# SLC25A13 Solute carrier family 25 member 13, Chlorocebus sabaeus [A0A0D9RKN2]

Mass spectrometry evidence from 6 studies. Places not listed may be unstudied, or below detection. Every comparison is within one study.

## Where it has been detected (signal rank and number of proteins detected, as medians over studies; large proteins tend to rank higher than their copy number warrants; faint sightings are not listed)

- Vero E6 cells (Chlorocebus sabaeus with Severe acute respiratory syndrome coronavirus 2); no. 400 of 4300 (5 studies, 300 to 1500)
- COS-7 cells; no. 780 of 7900 (1 study)
- Vero E6 cells; no. 1500 of 5100 (2 studies, 1400 to 1500)